# Chaetomium thermophilum CTHT_0005070 (40S ribosomal protein s23-like protein)

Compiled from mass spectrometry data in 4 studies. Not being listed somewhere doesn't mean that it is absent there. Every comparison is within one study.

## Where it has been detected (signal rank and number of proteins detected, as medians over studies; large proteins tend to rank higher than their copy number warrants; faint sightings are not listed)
- cultured cells — #200 of 5000 (1 study)
- mycelium — #1700 of 3700 (1 study)

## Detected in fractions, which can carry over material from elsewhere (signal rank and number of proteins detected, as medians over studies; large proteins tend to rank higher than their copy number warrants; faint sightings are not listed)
- cultured cells, high-molecular-weight SEC fractions — #44 of 3000 (1 study)

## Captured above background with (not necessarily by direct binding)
- Naa15 pull-down vs untagged wild-type control, in IgG-Sepharose TAP pull-outs from mycelium of Chaetomium thermophilum: 4.1× (n=3)